# Proteome of wild-type mouse germinal vesicle-stage oocytes (1 to 398 of 5971)

Germinal vesicle-stage oocytes were released from the ovaries of unstimulated 3-week-old wild-type mice by scratching the ovary with a needle, washed free of medium, and pooled for label-free proteomics. Fully grown oocytes at this stage store large amounts of maternal protein that will support early embryo development after transcription shuts down. Among these is the subcortical maternal complex, a cytoplasmic assembly found only in oocytes and cleavage-stage embryos.

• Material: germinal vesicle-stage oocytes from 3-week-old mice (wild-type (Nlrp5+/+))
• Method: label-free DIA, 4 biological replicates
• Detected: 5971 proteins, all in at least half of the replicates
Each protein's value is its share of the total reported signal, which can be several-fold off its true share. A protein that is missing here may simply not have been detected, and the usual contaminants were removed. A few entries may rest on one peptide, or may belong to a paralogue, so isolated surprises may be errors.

1. Nlrp5, NACHT, LRR and PYD domains-containing protein 5 | 1.9%
2. Tle6, Transducin-like enhancer protein 6 | 1.5%
3. Ooep, Oocyte-expressed protein homolog | 1.5%
4. Tubb4b, Tubulin beta-4B chain | 1.3%
5. Nlrp14, NACHT, LRR and PYD domains-containing protein 14 | 1.2%
6. Zp2, Zona pellucida sperm-binding protein 2 | 1.2%
7. Khdc3, KH domain-containing protein 3 | 1.1%
8. Nlrp4f, NACHT, LRR and PYD domains-containing protein 4F | 1%
9. Prdx1, Peroxiredoxin-1 | 0.93%
10. Pla2g4c, Cytosolic phospholipase A2 gamma | 0.89%
11. Uhrf1, E3 ubiquitin-protein ligase UHRF1 | 0.89%
12. Gapdh, Glyceraldehyde-3-phosphate dehydrogenase | 0.82%
13. Pkm, Pyruvate kinase PKM | 0.79%
14. Hsp90aa1, Heat shock protein HSP 90-alpha | 0.72%
15. Mtmr14, Phosphatidylinositol-3,5-bisphosphate 3-phosphatase MTMR14 | 0.68%
16. Rdx, Radixin | 0.68%
17. Nudt5, ADP-sugar pyrophosphatase | 0.67%
18. Lcp1, Plastin-2 | 0.62%
19. Pdia3, Protein disulfide-isomerase A3 | 0.6%
20. Padi6, Inactive protein-arginine deiminase type-6 | 0.54%
21. Ube2d3, Ubiquitin-conjugating enzyme E2 D3 | 0.54%
22. Hsp90b1, Endoplasmin | 0.53%
23. Uchl1, Ubiquitin carboxyl-terminal hydrolase isozyme L1 | 0.53%
24. Eef1a1, Elongation factor 1-alpha 1 | 0.52%
25. Pecr, Peroxisomal trans-2-enoyl-CoA reductase | 0.52%
26. Tuba1c, Tubulin alpha-1C chain | 0.52%
27. Dnmt1, DNA (cytosine-5)-methyltransferase 1 | 0.52%
28. Hspa5, Endoplasmic reticulum chaperone BiP | 0.51%
29. Actbl2, Beta-actin-like protein 2 | 0.51%
30. Hspa8, Heat shock cognate 71 kDa protein | 0.49%
31. Tubb2b, Tubulin beta-2B chain | 0.49%
32. Bpgm, Bisphosphoglycerate mutase | 0.49%
33. Zp3, Zona pellucida sperm-binding protein 3 | 0.44%
34. Rps27a, Ubiquitin-ribosomal protein eS31 fusion protein | 0.43%
35. Ywhaz, 14-3-3 protein zeta/delta | 0.42%
36. Aldh9a1, 4-trimethylaminobutyraldehyde dehydrogenase | 0.42%
37. Ddx6, Probable ATP-dependent RNA helicase DDX6 | 0.41%
38. G6pdx, Glucose-6-phosphate 1-dehydrogenase X | 0.41%
39. Adss2, Adenylosuccinate synthetase isozyme 2 | 0.41%
40. Ldhb, L-lactate dehydrogenase B chain | 0.4%
41. Aldh2, Aldehyde dehydrogenase, mitochondrial | 0.39%
42. Nudc, Nuclear migration protein nudC | 0.38%
43. Atp5f1a, ATP synthase F(1) complex subunit alpha, mitochondrial | 0.37%
44. Anxa7, Annexin A7 | 0.37%
45. Actb/Actg1, Actin, cytoplasmic 1 | 0.36%
46. Npm2, Nucleoplasmin-2 | 0.35%
47. Ybx2, Y-box-binding protein 2 | 0.34%
48. Ckb, Creatine kinase B-type | 0.34%
49. Sugt1, Protein SGT1 homolog | 0.33%
50. Hspd1, 60 kDa heat shock protein, mitochondrial | 0.32%
51. Gdpd1, Lysophospholipase D GDPD1 | 0.32%
52. Ran, GTP-binding nuclear protein Ran | 0.32%
53. Gdi2, Rab GDP dissociation inhibitor beta | 0.32%
54. Aldoa, Fructose-bisphosphate aldolase A | 0.31%
55. Cct8, T-complex protein 1 subunit theta | 0.31%
56. Rab1a, Ras-related protein Rab-1A | 0.3%
57. Paox, Peroxisomal N(1)-acetyl-spermine/spermidine oxidase | 0.3%
58. Calr, Calreticulin | 0.29%
59. Mdh2, Malate dehydrogenase, mitochondrial | 0.28%
60. Prdx2, Peroxiredoxin-2 | 0.28%
61. Atp5f1b, ATP synthase F(1) complex catalytic subunit beta, mitochondrial | 0.27%
62. Skp1, S-phase kinase-associated protein 1 | 0.27%
63. Tubb2a, Tubulin beta-2A chain | 0.27%
64. Gda, Guanine deaminase | 0.27%
65. Ywhae, 14-3-3 protein epsilon | 0.26%
66. Vapa, Vesicle-associated membrane protein-associated protein A | 0.25%
67. Hsph1, Heat shock protein 105 kDa | 0.25%
68. Gstm5, Glutathione S-transferase Mu 5 | 0.25%
69. Oas1c, Inactive 2'-5' oligoadenylate synthetase 1C | 0.25%
70. Arf5, ADP-ribosylation factor 5 | 0.24%
71. Cryl1, Lambda-crystallin homolog | 0.24%
72. Anxa6, Annexin A6 | 0.24%
73. P4hb, Protein disulfide-isomerase | 0.24%
74. St13, Hsc70-interacting protein | 0.22%
75. Eif4a1, Eukaryotic initiation factor 4A-I | 0.22%
76. Cltc, Clathrin heavy chain 1 | 0.22%
77. Kpnb1, Importin subunit beta-1 | 0.21%
78. Ppia, Peptidyl-prolyl cis-trans isomerase A | 0.21%
79. Cfl2, Cofilin-2 | 0.21%
80. Akr1b1, Aldo-keto reductase family 1 member B1 | 0.2%
81. Rab11b, Ras-related protein Rab-11B | 0.2%
82. Hspa4, Heat shock 70 kDa protein 4 | 0.19%
83. Zp1, Zona pellucida sperm-binding protein 1 | 0.18%
84. Aldh7a1, Alpha-aminoadipic semialdehyde dehydrogenase | 0.18%
85. Vcp, Transitional endoplasmic reticulum ATPase | 0.18%
86. Cfl1, Cofilin-1 | 0.18%
87. Ddb1, DNA damage-binding protein 1 | 0.17%
88. Ldhc, L-lactate dehydrogenase C chain | 0.17%
89. Acat1, Acetyl-CoA acetyltransferase, mitochondrial | 0.17%
90. Wdr1, WD repeat-containing protein 1 | 0.17%
91. Rab14, Ras-related protein Rab-14 | 0.17%
92. Pcbp1, Poly(rC)-binding protein 1 | 0.17%
93. Cct3, T-complex protein 1 subunit gamma | 0.17%
94. Nlrp9b, NACHT, LRR and PYD domains-containing protein 9B | 0.16%
95. Otub1, Ubiquitin thioesterase OTUB1 | 0.16%
96. Hspa9, Stress-70 protein, mitochondrial | 0.16%
97. Dnaja2, DnaJ homolog subfamily A member 2 | 0.16%
98. Eef2, Elongation factor 2 | 0.15%
99. Igf2bp2, Insulin-like growth factor 2 mRNA-binding protein 2 | 0.15%
100. Tubb3, Tubulin beta-3 chain | 0.15%
101. Ogdh, 2-oxoglutarate dehydrogenase complex component E1 | 0.15%
102. Mvp, Major vault protein | 0.15%
103. Pcbp2, Poly(rC)-binding protein 2 | 0.15%
104. Plaa, Phospholipase A-2-activating protein | 0.15%
105. Zbed3, Zinc finger BED domain-containing protein 3 | 0.15%
106. Slc25a3, Solute carrier family 25 member 3 | 0.15%
107. Rufy1, RUN and FYVE domain-containing protein 1 | 0.15%
108. Pabpc1, Polyadenylate-binding protein 1 | 0.14%
109. Pls1, Plastin-1 | 0.14%
110. Tubb5, Tubulin beta-5 chain | 0.14%
111. Ywhag, 14-3-3 protein gamma | 0.14%
112. Arl8b, ADP-ribosylation factor-like protein 8B | 0.14%
113. Miox, Inositol oxygenase | 0.14%
114. Vps26a, Vacuolar protein sorting-associated protein 26A | 0.14%
115. Cct5, T-complex protein 1 subunit epsilon | 0.14%
116. Tuba3a, Tubulin alpha-3 chain | 0.14%
117. Zar1, Zygote arrest protein 1 | 0.14%
118. Lsm14b, Protein LSM14 homolog B | 0.14%
119. Fbxw15, F-box/WD repeat-containing protein 15 | 0.14%
120. Hsp90ab1, Heat shock protein HSP 90-beta | 0.14%
121. Uba1, Ubiquitin-like modifier-activating enzyme 1 | 0.13%
122. Pebp1, Phosphatidylethanolamine-binding protein 1 | 0.13%
123. Stip1, Stress-induced-phosphoprotein 1 | 0.13%
124. Spin1, Spindlin-1 | 0.13%
125. Cox4i1, Cytochrome c oxidase subunit 4 isoform 1, mitochondrial | 0.13%
126. Elavl2, ELAV-like protein 2 | 0.13%
127. Cct4, T-complex protein 1 subunit delta | 0.13%
128. Phb1, Prohibitin 1 | 0.13%
129. Eno1, Alpha-enolase | 0.13%
130. Gyg1, Glycogenin-1 | 0.13%
131. Rab5b, Ras-related protein Rab-5B | 0.12%
132. Nsf, Vesicle-fusing ATPase | 0.12%
133. Get3, ATPase GET3 | 0.12%
134. Canx, Calnexin | 0.12%
135. Dppa5a, Developmental pluripotency-associated protein 5A | 0.12%
136. Isyna1, Inositol-3-phosphate synthase 1 | 0.12%
137. Fam151a, Protein FAM151A | 0.12%
138. Mrps18b, Small ribosomal subunit protein mS40 | 0.12%
139. Cct2, T-complex protein 1 subunit beta | 0.12%
140. Tuba4a, Tubulin alpha-4A chain | 0.12%
141. Phb2, Prohibitin-2 | 0.11%
142. Nipsnap2, Protein NipSnap homolog 2 | 0.11%
143. Sod1, Superoxide dismutase [Cu-Zn] | 0.11%
144. Pigk, GPI-anchor transamidase | 0.11%
145. Pelo, Protein pelota homolog | 0.11%
146. Hnrnpa2b1, Heterogeneous nuclear ribonucleoproteins A2/B1 | 0.11%
147. Cand1, Cullin-associated NEDD8-dissociated protein 1 | 0.11%
148. Txnrd1, Thioredoxin reductase 1, cytoplasmic | 0.11%
149. Upp1, Uridine phosphorylase 1 | 0.11%
150. Dld, Dihydrolipoyl dehydrogenase, mitochondrial | 0.11%
151. Rpsa, Small ribosomal subunit protein uS2 | 0.11%
152. Eef1g, Elongation factor 1-gamma | 0.11%
153. Rack1, Small ribosomal subunit protein RACK1 | 0.11%
154. Rab2a, Ras-related protein Rab-2A | 0.1%
155. Akr1a1, Aldo-keto reductase family 1 member A1 | 0.1%
156. Slc25a5, ADP/ATP translocase 2 | 0.1%
157. Tcp1, T-complex protein 1 subunit alpha | 0.1%
158. Myh9, Myosin-9 | 0.1%
159. Ube2k, Ubiquitin-conjugating enzyme E2 K | 0.1%
160. Aass, Alpha-aminoadipic semialdehyde synthase, mitochondrial | 0.1%
161. Ggct, Gamma-glutamylcyclotransferase | 0.1%
162. Rps3, Small ribosomal subunit protein uS3 | 0.1%
163. C3, Complement C3 | 0.1%
164. Pfn1, Profilin-1 | 0.099%
165. Pdia6, Protein disulfide-isomerase A6 | 0.099%
166. Psma1, Proteasome subunit alpha type-1 | 0.098%
167. Vdac3, Non-selective voltage-gated ion channel VDAC3 | 0.097%
168. Ywhaq, 14-3-3 protein theta | 0.094%
169. Fabp5, Fatty acid-binding protein 5 | 0.093%
170. Mtco2, Cytochrome c oxidase subunit 2 | 0.093%
171. Cs, Citrate synthase, mitochondrial | 0.093%
172. Vat1, Synaptic vesicle membrane protein VAT-1 homolog | 0.093%
173. Galm, Galactose mutarotase | 0.092%
174. Gmds, GDP-mannose 4,6 dehydratase | 0.092%
175. Eif4enif1, Eukaryotic translation initiation factor 4E transporter | 0.091%
176. Qars1, Glutamine--tRNA ligase | 0.091%
177. Cops3, COP9 signalosome complex subunit 3 | 0.091%
178. Eif4e1b, Eukaryotic translation initiation factor 4E type 1B | 0.091%
179. Lonp1, Lon protease homolog, mitochondrial | 0.091%
180. Slc25a4, ADP/ATP translocase 1 | 0.087%
181. Cct6a, T-complex protein 1 subunit zeta | 0.087%
182. Fahd2a, Oxaloacetate tautomerase Fahd2a, mitochondrial | 0.087%
183. Apeh, Acylamino-acid-releasing enzyme | 0.086%
184. Ptbp2, Polypyrimidine tract-binding protein 2 | 0.086%
185. Tubb6, Tubulin beta-6 chain | 0.086%
186. Rab3d, Ras-related protein Rab-3D | 0.086%
187. Cops6, COP9 signalosome complex subunit 6 | 0.086%
188. Cct7, T-complex protein 1 subunit eta | 0.086%
189. Ptpn18, Tyrosine-protein phosphatase non-receptor type 18 | 0.085%
190. Cpeb1, Cytoplasmic polyadenylation element-binding protein 1 | 0.085%
191. Rab7a, Ras-related protein Rab-7a | 0.085%
192. Nap1l4, Nucleosome assembly protein 1-like 4 | 0.084%
193. Ndufa4, Cytochrome c oxidase subunit NDUFA4 | 0.084%
194. Gpi, Glucose-6-phosphate isomerase | 0.083%
195. Ak2, Adenylate kinase 2, mitochondrial | 0.082%
196. Rpl22, Large ribosomal subunit protein eL22 | 0.082%
197. Arcn1, Coatomer subunit delta | 0.082%
198. Hyou1, Hypoxia up-regulated protein 1 | 0.081%
199. Astl, Astacin-like metalloendopeptidase | 0.081%
200. Acox3, Peroxisomal acyl-coenzyme A oxidase 3 | 0.08%
201. Gga3, ADP-ribosylation factor-binding protein GGA3 | 0.08%
202. H4c1, Histone H4 | 0.08%
203. Capza2, F-actin-capping protein subunit alpha-2 | 0.08%
204. Rab15, Ras-related protein Rab-15 | 0.08%
205. Actn4, Alpha-actinin-4 | 0.079%
206. Pgls, 6-phosphogluconolactonase | 0.079%
207. Pgk1, Phosphoglycerate kinase 1 | 0.079%
208. Tacc3, Transforming acidic coiled-coil-containing protein 3 | 0.078%
209. Immt, MICOS complex subunit Mic60 | 0.078%
210. Prdx5, Peroxiredoxin-5, mitochondrial | 0.078%
211. Txndc5, Thioredoxin domain-containing protein 5 | 0.078%
212. Ywhab, 14-3-3 protein beta/alpha | 0.077%
213. Tkt, Transketolase | 0.077%
214. Ppib, Peptidyl-prolyl cis-trans isomerase B | 0.077%
215. Marchf5, E3 ubiquitin-protein ligase MARCHF5 | 0.077%
216. Pdcd6ip, Programmed cell death 6-interacting protein | 0.076%
217. Atp5po, ATP synthase peripheral stalk subunit OSCP, mitochondrial | 0.076%
218. Hadhb, Trifunctional enzyme subunit beta, mitochondrial | 0.076%
219. Mrpl11, Large ribosomal subunit protein uL11m | 0.075%
220. Rpn1, Dolichyl-diphosphooligosaccharide--protein glycosyltransferase subunit 1 | 0.075%
221. Thop1, Thimet oligopeptidase | 0.075%
222. Ide, Insulin-degrading enzyme | 0.074%
223. Idh1, Isocitrate dehydrogenase [NADP] cytoplasmic | 0.074%
224. Cul1, Cullin-1 | 0.073%
225. Nexn, Nexilin | 0.073%
226. Gmps, GMP synthase [glutamine-hydrolyzing] | 0.073%
227. Ap1b1, AP-1 complex subunit beta-1 | 0.073%
228. Ddx19a, ATP-dependent RNA helicase DDX19A | 0.072%
229. Ddost, Dolichyl-diphosphooligosaccharide--protein glycosyltransferase 48 kDa subunit | 0.072%
230. Eif6, Eukaryotic translation initiation factor 6 | 0.072%
231. Lamp1, Lysosome-associated membrane glycoprotein 1 | 0.071%
232. Rps14, Small ribosomal subunit protein uS11 | 0.071%
233. Pdia4, Protein disulfide-isomerase A4 | 0.071%
234. Sypl1, Synaptophysin-like protein 1 | 0.071%
235. Ahcy, Adenosylhomocysteinase | 0.071%
236. Gstt2, Glutathione S-transferase theta-2 | 0.071%
237. Afdn, Afadin | 0.07%
238. Copb1, Coatomer subunit beta | 0.07%
239. Dcaf8, DDB1- and CUL4-associated factor 8 | 0.07%
240. Psma4, Proteasome subunit alpha type-4 | 0.07%
241. Pdha1, Pyruvate dehydrogenase E1 component subunit alpha, somatic form, mitochondrial | 0.07%
242. Ak4, Adenylate kinase 4, mitochondrial | 0.069%
243. Copb2, Coatomer subunit beta' | 0.069%
244. Elob, Elongin-B | 0.069%
245. Glrx3, Glutaredoxin-3 | 0.069%
246. Dlst, Dihydrolipoyllysine-residue succinyltransferase component of 2-oxoglutarate dehydrogenase complex, mitochondrial | 0.069%
247. Cul4b, Cullin-4B | 0.068%
248. Hnrnpk, Heterogeneous nuclear ribonucleoprotein K | 0.068%
249. Daglb, Diacylglycerol lipase-beta | 0.067%
250. Lactb, Serine beta-lactamase-like protein LACTB, mitochondrial | 0.067%
251. Ecpas, Proteasome adapter and scaffold protein ECM29 | 0.067%
252. Gps1, COP9 signalosome complex subunit 1 | 0.066%
253. Hsd17b4, Peroxisomal multifunctional enzyme type 2 | 0.066%
254. Rgn, Regucalcin | 0.066%
255. Gnas, Guanine nucleotide-binding protein G(s) subunit alpha isoforms short | 0.065%
256. Akr7a2, Aflatoxin B1 aldehyde reductase member 2 | 0.065%
257. Aifm1, Apoptosis-inducing factor 1, mitochondrial | 0.065%
258. Rbpms2, RNA-binding protein with multiple splicing 2 | 0.065%
259. Rab21, Ras-related protein Rab-21 | 0.065%
260. Hspe1, 10 kDa heat shock protein, mitochondrial | 0.065%
261. Ptges3, Prostaglandin E synthase 3 | 0.064%
262. Tomm34, Mitochondrial import receptor subunit TOM34 | 0.064%
263. Ppa1, Inorganic pyrophosphatase | 0.064%
264. Usp9x, Ubiquitin carboxyl-terminal hydrolase 9X | 0.064%
265. Eea1, Early endosome antigen 1 | 0.063%
266. Dnajb6, DnaJ homolog subfamily B member 6 | 0.063%
267. Nans, N-acetylneuraminate-9-phosphate synthase | 0.062%
268. Psmd5, 26S proteasome non-ATPase regulatory subunit 5 | 0.062%
269. Slc25a31, ADP/ATP translocase 4 | 0.062%
270. Nln, Neurolysin, mitochondrial | 0.061%
271. Dcakd, Dephospho-CoA kinase domain-containing protein | 0.061%
272. Ddx4, ATP-dependent RNA helicase DDX4 | 0.061%
273. Gnb4, Guanine nucleotide-binding protein subunit beta-4 | 0.061%
274. Dstn, Destrin | 0.061%
275. Slc35a3, UDP-N-acetylglucosamine transporter | 0.061%
276. Gnpda2, Glucosamine-6-phosphate deaminase 2 | 0.06%
277. Mdh1, Malate dehydrogenase, cytoplasmic | 0.06%
278. Nlrp4b, NACHT, LRR and PYD domains-containing protein 4B | 0.06%
279. Lig1, DNA ligase 1 | 0.06%
280. Vps35, Vacuolar protein sorting-associated protein 35 | 0.06%
281. Ppp2r1a, Serine/threonine-protein phosphatase 2A 65 kDa regulatory subunit A alpha isoform | 0.06%
282. Rrm1, Ribonucleoside-diphosphate reductase large subunit | 0.06%
283. Trip4, Activating signal cointegrator 1 | 0.059%
284. Arl1, ADP-ribosylation factor-like protein 1 | 0.059%
285. Acsl1, Long-chain-fatty-acid--CoA ligase 1 | 0.059%
286. Pgm2l1, Glucose 1,6-bisphosphate synthase | 0.059%
287. Uba6, Ubiquitin-like modifier-activating enzyme 6 | 0.058%
288. Gnb1, Guanine nucleotide-binding protein G(I)/G(S)/G(T) subunit beta-1 | 0.058%
289. Glg1, Golgi apparatus protein 1 | 0.058%
290. Nlrp4a, NACHT, LRR and PYD domains-containing protein 4A | 0.058%
291. Upf1, Regulator of nonsense transcripts 1 | 0.058%
292. Adprh, ADP-ribosylhydrolase ARH1 | 0.058%
293. Hsd17b10, 3-hydroxyacyl-CoA dehydrogenase type-2 | 0.057%
294. Mfge8, Lactadherin | 0.057%
295. Rps6, Small ribosomal subunit protein eS6 | 0.057%
296. Lars1, Leucine--tRNA ligase, cytoplasmic | 0.057%
297. Rars1, Arginine--tRNA ligase, cytoplasmic | 0.056%
298. Pacsin2, Protein kinase C and casein kinase substrate in neurons protein 2 | 0.056%
299. Ganab, Neutral alpha-glucosidase AB | 0.056%
300. Erp29, Endoplasmic reticulum resident protein 29 | 0.056%
301. Dnajb14, DnaJ homolog subfamily B member 14 | 0.055%
302. Adk, Adenosine kinase | 0.055%
303. Vkorc1, Vitamin K epoxide reductase complex subunit 1 | 0.055%
304. Arpc4, Actin-related protein 2/3 complex subunit 4 | 0.055%
305. Psmb6, Proteasome subunit beta type-6 | 0.055%
306. Grhpr, Glyoxylate reductase/hydroxypyruvate reductase | 0.055%
307. Washc5, WASH complex subunit 5 | 0.054%
308. Rhoa, Transforming protein RhoA | 0.054%
309. Pgs1, CDP-diacylglycerol--glycerol-3-phosphate 3-phosphatidyltransferase, mitochondrial | 0.053%
310. Atp1a1, Sodium/potassium-transporting ATPase subunit alpha-1 | 0.053%
311. Vdac2, Non-selective voltage-gated ion channel VDAC2 | 0.053%
312. Gars1, Glycine--tRNA ligase | 0.053%
313. Fkbp2, Peptidyl-prolyl cis-trans isomerase FKBP2 | 0.053%
314. Actn1, Alpha-actinin-1 | 0.053%
315. Dync1h1, Cytoplasmic dynein 1 heavy chain 1 | 0.053%
316. Gsr, Glutathione reductase, mitochondrial | 0.053%
317. Cnbp, CCHC-type zinc finger nucleic acid binding protein | 0.052%
318. Hadha, Trifunctional enzyme subunit alpha, mitochondrial | 0.052%
319. Dnajc7, DnaJ homolog subfamily C member 7 | 0.052%
320. Ywhah, 14-3-3 protein eta | 0.051%
321. Esrp1, Epithelial splicing regulatory protein 1 | 0.051%
322. Atp5f1c, ATP synthase F(1) complex subunit gamma, mitochondrial | 0.051%
323. Park7, Parkinson disease protein 7 homolog | 0.051%
324. Aldh6a1, Methylmalonate-semialdehyde/malonate-semialdehyde dehydrogenase [acylating], mitochondrial | 0.051%
325. Psmb5, Proteasome subunit beta type-5 | 0.051%
326. Aspscr1, Tether containing UBX domain for GLUT4 | 0.051%
327. Tm9sf2, Transmembrane 9 superfamily member 2 | 0.051%
328. Csad, Cysteine sulfinic acid decarboxylase | 0.051%
329. Rps7, Small ribosomal subunit protein eS7 | 0.05%
330. Psma6, Proteasome subunit alpha type-6 | 0.05%
331. Ctps1, CTP synthase 1 | 0.05%
332. Dnaja1, DnaJ homolog subfamily A member 1 | 0.05%
333. Abhd12, Lysophosphatidylserine lipase ABHD12 | 0.05%
334. Lyplal1, Lysophospholipase-like protein 1 | 0.05%
335. Map4, Microtubule-associated protein 4 | 0.05%
336. Aars1, Alanine--tRNA ligase, cytoplasmic | 0.049%
337. Atp2a2, Sarcoplasmic/endoplasmic reticulum calcium ATPase 2 | 0.049%
338. Ada, Adenosine deaminase | 0.049%
339. Hnrnpa1, Heterogeneous nuclear ribonucleoprotein A1 | 0.049%
340. Hnrnpa3, Heterogeneous nuclear ribonucleoprotein A3 | 0.049%
341. Copa, Coatomer subunit alpha | 0.049%
342. Idh3a, Isocitrate dehydrogenase [NAD] subunit alpha, mitochondrial | 0.049%
343. Etfb, Electron transfer flavoprotein subunit beta | 0.049%
344. Rps9, Small ribosomal subunit protein uS4 | 0.048%
345. Arg2, Arginase-2, mitochondrial | 0.048%
346. Ahsa1, Activator of 90 kDa heat shock protein ATPase homolog 1 | 0.048%
347. Psmc2, 26S proteasome regulatory subunit 7 | 0.048%
348. Usp14, Ubiquitin carboxyl-terminal hydrolase 14 | 0.048%
349. Srm, Spermidine synthase | 0.048%
350. Ddx3x, ATP-dependent RNA helicase DDX3X | 0.048%
351. Ddx5, Probable ATP-dependent RNA helicase DDX5 | 0.047%
352. Dync1i2, Cytoplasmic dynein 1 intermediate chain 2 | 0.047%
353. Sec23a, Protein transport protein Sec23A | 0.047%
354. Elmod2, ELMO domain-containing protein 2 | 0.047%
355. Gstm1, Glutathione S-transferase Mu 1 | 0.047%
356. Tufm, Elongation factor Tu, mitochondrial | 0.047%
357. Qdpr, Dihydropteridine reductase | 0.047%
358. Aco2, Aconitate hydratase, mitochondrial | 0.047%
359. Uqcrc1, Cytochrome b-c1 complex subunit 1, mitochondrial | 0.047%
360. Gstp1, Glutathione S-transferase P 1 | 0.046%
361. Mat2b, Methionine adenosyltransferase 2 subunit beta | 0.046%
362. Stat3, Signal transducer and activator of transcription 3 | 0.046%
363. Ppp2cb, Serine/threonine-protein phosphatase 2A catalytic subunit beta isoform | 0.046%
364. Clpb, Mitochondrial disaggregase | 0.045%
365. Rnf114, E3 ubiquitin-protein ligase RNF114 | 0.045%
366. Fxr1, RNA-binding protein FXR1 | 0.045%
367. Lrrc47, Leucine-rich repeat-containing protein 47 | 0.045%
368. Pikfyve, 1-phosphatidylinositol 3-phosphate 5-kinase | 0.045%
369. Iars1, Isoleucine--tRNA ligase, cytoplasmic | 0.045%
370. Prkcsh, Glucosidase 2 subunit beta | 0.045%
371. Ythdf2, YTH domain-containing family protein 2 | 0.045%
372. Edc4, Enhancer of mRNA-decapping protein 4 | 0.044%
373. Sdha, Succinate dehydrogenase [ubiquinone] flavoprotein subunit, mitochondrial | 0.044%
374. Uso1, General vesicular transport factor p115 | 0.044%
375. Rplp0, Large ribosomal subunit protein uL10 | 0.044%
376. Rac1, Ras-related C3 botulinum toxin substrate 1 | 0.044%
377. Ddx1, ATP-dependent RNA helicase DDX1 | 0.044%
378. Ube2i, SUMO-conjugating enzyme UBC9 | 0.044%
379. Igf2bp3, Insulin-like growth factor 2 mRNA-binding protein 3 | 0.044%
380. Coro1c, Coronin-1C | 0.044%
381. Eef1d, Elongation factor 1-delta | 0.043%
382. Cyb5r3, NADH-cytochrome b5 reductase 3 | 0.043%
383. Lancl1, Glutathione S-transferase LANCL1 | 0.043%
384. Alg10b, Dol-P-Glc:Glc(2)Man(9)GlcNAc(2)-PP-Dol alpha-1,2-glucosyltransferase | 0.043%
385. Prdx3, Thioredoxin-dependent peroxide reductase, mitochondrial | 0.043%
386. Aarsd1, Alanyl-tRNA editing protein Aarsd1 | 0.043%
387. Psmc3, 26S proteasome regulatory subunit 6A | 0.043%
388. Psma3, Proteasome subunit alpha type-3 | 0.042%
389. Cnot1, CCR4-NOT transcription complex subunit 1 | 0.042%
390. Cops7a, COP9 signalosome complex subunit 7a | 0.042%
391. Pfn2, Profilin-2 | 0.042%
392. Ndufs1, NADH-ubiquinone oxidoreductase 75 kDa subunit, mitochondrial | 0.042%
393. Rps3a, Small ribosomal subunit protein eS1 | 0.042%
394. Pdzk1, Na(+)/H(+) exchange regulatory cofactor NHE-RF3 | 0.042%
395. Prune1, Exopolyphosphatase PRUNE1 | 0.042%
396. Cpne3, Copine-3 | 0.042%
397. Dnm1l, Dynamin-1-like protein | 0.042%
398. Ipo5, Importin-5 | 0.042%

Core subcortical maternal complex members (NLRP5, TLE6, OOEP, KHDC3 and PADI6), together with NLRP14 and NLRP4F, rank among the most abundant proteins, as expected for these oocyte-specific storage components. Zona pellucida glycoproteins ZP2 and ZP3 and the maternal chromatin and RNA-storage proteins nucleoplasmin-2, YBX2 and DDX6 also sit near the top. Oocyte stores of the DNA methylation maintenance machinery, UHRF1 and DNMT1, are likewise high.